Mus musculus Interferon regulatory factor 2-binding protein 2 (Irf2bp2) (entries 1 to 164 of 329)

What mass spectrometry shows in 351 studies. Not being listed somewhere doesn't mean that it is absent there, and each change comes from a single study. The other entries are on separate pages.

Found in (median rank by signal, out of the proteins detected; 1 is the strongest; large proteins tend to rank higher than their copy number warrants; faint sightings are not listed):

- Hoxb8 progenitor cells; rank 110 of 4800 (1 study)
- bone marrow-derived dendritic cells; rank 140 of 3200 (1 study)
- blood progenitor cells; rank 540 of 8300 (1 study)
- bone marrow inflammatory monocytes; rank 490 of 6700 (1 study)
- AML cells; rank 560 of 5600 (1 study)
- Hoxb8-derived neutrophils; rank 550 of 3900 (1 study)
- ML-1 cells; rank 750 of 7000 (1 study)
- lineage-negative bone marrow cells; rank 640 of 4000 (1 study)
- γδT17 cells; rank 890 of 6100 (1 study)
- E0771 cells; rank 950 of 6000 (1 study)
- leukemia stem cells; rank 1000 of 6100 (2 studies, 530 to 1500)
- MutuDC cells; rank 1100 of 6400 (1 study)
- pancreatic cancer organoids; rank 960 of 5100 (1 study)
- pancreatic epithelial cells; rank 1100 of 5400 (1 study)
- BMA3.1A7 cells; rank 1200 of 5500 (1 study)
- Ba/F3 cells; rank 1200 of 4900 (3 studies, 1200 to 1300)
- preCFU-E bone marrow progenitors; rank 1100 of 4400 (1 study)
- renal proximal tubule cells; rank 780 of 2000 (1 study)
- lung adenocarcinoma cells; rank 1300 of 5500 (1 study)
- immortalized bone marrow-derived macrophages; rank 1200 of 4400 (5 studies, 780 to 1400)
- LSK hematopoietic stem and progenitor cells; rank 680 of 1500 (1 study)
- J774A.1 cells; rank 1400 of 5900 (1 study)
- bone marrow monocytes; rank 1200 of 4100 (1 study)
- RIL-175 cells; rank 800 of 1900 (1 study)
- Neuro-2a cells; rank 1500 of 6900 (3 studies, 660 to 2000)
- intestinal crypts; rank 1200 of 4100 (1 study)
- bone marrow pro/pre-B cells; rank 1200 of 4200 (1 study)
- mast cells; rank 1600 of 6600 (1 study)
- preMegE bone marrow progenitors; rank 1300 of 4200 (1 study)
- ovary; rank 1600 of 6900 (2 studies, 1200 to 2100)
- cytotoxic T cells; rank 1600 of 6600 (5 studies, 1400 to 1700)
- alveolar type 2 cells; rank 1200 of 3700 (1 study)
- neuroblastoma tumor; rank 1800 of 8200 (2 studies, 1400 to 2300)
- femur; rank 1600 of 6200 (1 study)
- large intestine; rank 1800 of 7300 (1 study)
- bone marrow; rank 1400 of 4400 (4 studies, 980 to 1700)
- orthotopic ovarian tumor; rank 630 of 930 (1 study)
- colon crypt stem cells; rank 850 of 1600 (1 study)
- bone marrow-derived macrophages; rank 1700 of 6200 (8 studies, middle half 1500 to 2100)
- mammary tumor cells; rank 1200 of 2800 (2 studies, 1100 to 1200)
- osteoclasts; rank 1300 of 3400 (1 study)
- forearm bone; rank 1800 of 6400 (1 study)
- pelvis; rank 1800 of 6100 (1 study)
- small intestine; rank 1700 of 5200 (1 study)
- B16-F10 cells; rank 2100 of 7400 (1 study)
- 3T3-L1 adipocytes; rank 1300 of 3000 (1 study)
- hepatoma cells; rank 2300 of 8600 (1 study)
- pancreatic cancer cells; rank 2100 of 7100 (1 study)
- kidney medullary cells; rank 1600 of 4200 (1 study)
- intestinal epithelial cells; rank 2100 of 7300 (1 study)
- hematopoietic progenitor cells; rank 2000 of 6600 (1 study)
- intestinal organoids; rank 1700 of 4600 (3 studies, 1100 to 2600)
- peritoneal macrophages; rank 2100 of 6800 (1 study)
- podocytes; rank 2200 of 7400 (1 study)
- glomeruli; rank 2500 of 9700 (1 study)
- colon absorptive progenitor cells; rank 1000 of 1600 (1 study)
- T cells; rank 2000 of 6100 (3 studies, 1800 to 2600)
- posterior presomitic mesoderm; rank 2200 of 7400 (1 study)
- MPC3 cells; rank 1300 of 2500 (1 study)
- CD4+ T cells; rank 2200 of 7100 (7 studies, 1700 to 3800)
- KPK cells; rank 1600 of 3700 (1 study)
- CD8+ T cells; rank 2100 of 6600 (13 studies, middle half 1900 to 2500)
- BV-2 cells; rank 2000 of 6000 (5 studies, 1200 to 2400)
- spleen; rank 2300 of 8100 (7 studies, 1200 to 5100)
- RAW264.7 cells; rank 1900 of 5300 (3 studies, 1900 to 3000)
- colon (Mus musculus with Citrobacter rodentium); rank 1800 of 4700 (1 study)
- B cells; rank 2200 of 6800 (2 studies, 1900 to 2500)
- colon; rank 2300 of 7500 (5 studies, 1700 to 4200)
- lung fibroblasts; rank 2200 of 7100 (1 study)
- cultured microglia; rank 2200 of 7000 (1 study)
- AML12 cells; rank 1700 of 4100 (3 studies, 1600 to 2700)
- thymus; rank 2400 of 7800 (3 studies, 2200 to 3100)
- KP-1 cells; rank 1600 of 3600 (1 study)
- somites; rank 2400 of 7500 (1 study)
- anterior presomitic mesoderm; rank 2400 of 7500 (1 study)
- stomach; rank 2400 of 7700 (3 studies, 2300 to 2700)
- LM3 cells; rank 2100 of 5800 (1 study)
- microglia; rank 2200 of 6300 (7 studies, 950 to 5100)
- intestine; rank 2400 of 7600 (3 studies, 1500 to 2500)
- small cell lung cancer cells; rank 2100 of 5700 (1 study)
- immortalized macrophages; rank 2000 of 4900 (1 study)
- bone marrow neutrophils; rank 1800 of 3800 (2 studies, 1500 to 2100)
- activated B cells; rank 2500 of 7800 (2 studies, 1900 to 3200)
- muscle stem cells; rank 2200 of 5900 (2 studies, 1600 to 2900)
- jejunum; rank 2400 of 6700 (2 studies, 2200 to 2600)
- induced regulatory T cells; rank 1800 of 3800 (1 study)
- skeletal muscle; rank 2400 of 6500 (3 studies, 2000 to 4800)
- embryonic fibroblasts; rank 2400 of 6400 (20 studies, middle half 1500 to 3100)
- glomerulus; rank 2400 of 6300 (3 studies, 2000 to 3500)
- lymph node T cells; rank 2500 of 7000 (1 study)
- lung tumor; rank 2100 of 5000 (2 studies, 1700 to 2600)
- pancreatic islets; rank 2300 of 5900 (5 studies, 1800 to 2900)
- colon epithelial cells; rank 2500 of 6800 (3 studies, 1300 to 2500)
- fetal liver HSPCs; rank 1900 of 3800 (1 study)
- NIH-3T3 cells; rank 2200 of 5300 (6 studies, 1500 to 2900)
- cecum; rank 2000 of 4200 (1 study)
- cortical GFP-negative cells; rank 2100 of 4700 (1 study)
- liver endothelial cells; rank 2000 of 4100 (1 study)
- IMG microglial cells; rank 2700 of 7700 (2 studies, 2500 to 3000)
- Hepa 1-6 cells; rank 2800 of 7800 (1 study)
- spermatogonia; rank 2400 of 5900 (2 studies, 1800 to 3000)
- liver sinusoidal endothelial cells; rank 2600 of 6500 (1 study)
- skin fibroblasts; rank 2300 of 5400 (1 study)
- fibroblasts; rank 2500 of 6400 (2 studies, 2100 to 3000)
- embryo head; rank 2700 of 7400 (1 study)
- head; rank 2400 of 5800 (1 study)
- lung; rank 2600 of 6500 (12 studies, middle half 2500 to 3100)
- spleen T cells; rank 1900 of 3300 (1 study)
- macrophages; rank 2500 of 5500 (2 studies, 1600 to 3300)
- Th2 cells; rank 2800 of 7200 (2 studies, 1600 to 4100)
- subcutaneous white adipose tissue; rank 2800 of 7100 (2 studies, 2600 to 3000)
- Pfa1 cells; rank 2200 of 4100 (1 study)
- reprogrammed hepatocytes; rank 2100 of 3800 (1 study)
- Pfa1 embryonic fibroblasts; rank 1800 of 2800 (1 study)
- splenic red pulp macrophages; rank 2700 of 6400 (1 study)
- C2C12 cells; rank 2700 of 6100 (2 studies, 2400 to 2900)
- gonadal adipose tissue; rank 2800 of 6400 (1 study)
- iKras PDAC cells; rank 2500 of 5100 (1 study)
- pluripotent stem cells; rank 2900 of 7000 (1 study)
- tenocytes; rank 2800 of 6200 (1 study)
- Hoxb8-FL cells; rank 1800 of 2600 (1 study)
- MH22a cells; rank 2800 of 6300 (1 study)
- Th17 cells; rank 2800 of 6000 (1 study)
- tendon; rank 2100 of 3600 (1 study)
- neural stem cells; rank 2900 of 6500 (2 studies, 2600 to 3200)
- cardiac outflow tract; rank 2800 of 6200 (1 study)
- heart; rank 2400 of 4400 (6 studies, 2100 to 2800)
- mIMCD3 cells; rank 2700 of 5400 (1 study)
- retinal progenitor cells; rank 2500 of 4700 (1 study)
- spleen B cells; rank 2800 of 5900 (2 studies, 2700 to 2900)
- Paneth cells; rank 2500 of 4600 (1 study)
- inhibitory forebrain neurons; rank 2300 of 3800 (1 study)
- Paneth cells (Mus musculus with Salmonella enterica); rank 2500 of 4600 (1 study)
- left atrium; rank 2800 of 5500 (1 study)
- right atrium; rank 2800 of 5500 (1 study)
- alveolar macrophages; rank 2400 of 4000 (1 study)
- cortical neurons (Mus musculus with West Nile virus); rank 2700 of 4800 (1 study)
- paw skin; rank 3200 of 6900 (2 studies, 3100 to 3300)
- primary myoblasts; rank 2800 of 5000 (2 studies, 2000 to 3500)
- cortical neurons; rank 3100 of 6200 (4 studies, 2500 to 4600)
- preosteoclasts; rank 2900 of 5600 (1 study)
- natural killer cells; rank 2700 of 4600 (2 studies, 2600 to 2800)
- embryonic cerebral cortex; rank 3100 of 6200 (2 studies)
- Hoxb8-derived macrophages; rank 2900 of 5100 (2 studies, 2700 to 3100)
- proximal colon; rank 3100 of 5900 (1 study)
- embryonic stem cells; rank 2900 of 5200 (19 studies, middle half 2600 to 3400)
- activated CD4+ T cells; rank 2800 of 4600 (2 studies, 2500 to 3000)
- naive CD4+ T cells; rank 2500 of 3800 (2 studies, 2000 to 3000)
- left ventricle; rank 2900 of 4900 (1 study)
- distal colon; rank 3200 of 6000 (1 study)
- epididymal white adipose tissue; rank 3400 of 6700 (2 studies)
- cortex; rank 3400 of 6700 (1 study)
- testis; rank 4000 of 8900 (2 studies, 3100 to 4900)
- MEF cells; rank 3100 of 5100 (1 study)
- spinal cord stem cell cultures; rank 3000 of 4900 (1 study)
- brain endothelial cells; rank 3500 of 6400 (2 studies, 2500 to 4400)
- retina; rank 3700 of 7300 (3 studies, 2200 to 4600)
- peritoneal exudate cells; rank 3000 of 4700 (1 study)
- hippocampus; rank 3800 of 7300 (5 studies, 3200 to 5500)
- MIN6 cells; rank 4000 of 8300 (1 study)
- colon epithelium (Mus musculus with Citrobacter rodentium); rank 3500 of 6300 (1 study)
- right ventricle; rank 3200 of 5100 (1 study)
- brain; rank 3800 of 7400 (7 studies, 2900 to 6200)
- kidney; rank 3700 of 6700 (6 studies, 2000 to 4300)